== Chlamydomonas reinhardtii YPTC1 (GTP-binding protein YPTC1) ==

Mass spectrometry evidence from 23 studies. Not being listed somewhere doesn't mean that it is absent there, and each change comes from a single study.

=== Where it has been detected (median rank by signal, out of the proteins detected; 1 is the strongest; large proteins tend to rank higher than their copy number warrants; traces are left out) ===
• cultured cells | no. 560 of 2600 (18 studies, middle half 460 to 680)

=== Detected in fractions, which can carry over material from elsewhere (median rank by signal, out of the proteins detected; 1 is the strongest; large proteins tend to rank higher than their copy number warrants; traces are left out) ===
• cultured cells, lipid droplets | no. 27 of 390 (1 study)
• thylakoids, BN-PAGE gel region | no. 120 of 820 (1 study)
• cultured cells, thylakoid membranes | no. 190 of 1300 (1 study)
• flagella, membrane and matrix | no. 140 of 560 (1 study)
• cultured cells, thylakoids | no. 340 of 2200 (1 study)
• cultured cells, membranes | no. 530 of 1800 (1 study)